**Vitis vinifera VIT_18s0001g12780, ornithine carbamoyltransferase**

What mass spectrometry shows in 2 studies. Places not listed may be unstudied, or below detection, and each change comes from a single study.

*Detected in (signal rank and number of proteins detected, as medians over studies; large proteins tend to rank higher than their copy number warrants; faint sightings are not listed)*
- leaf: rank 770 of 2900 (1 study)
- leaf (Vitis vinifera with Grapevine red blotch virus): rank 810 of 3000 (1 study)
- young leaf: rank 920 of 2400 (1 study)
- young leaf (Vitis vinifera with Grapevine red blotch virus): rank 1000 of 2400 (1 study)
- leaf petiole: rank 1500 of 3900 (1 study)
- leaf petiole (Vitis vinifera with Grapevine red blotch virus): rank 1500 of 4000 (1 study)

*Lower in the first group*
- veraison vs pre-veraison, in berry mesocarp of Niagara Rosada grapevine: 3.2-fold (n=3)
- post-veraison vs pre-veraison, in berry mesocarp of Niagara Rosada grapevine: 4.8-fold (n=3)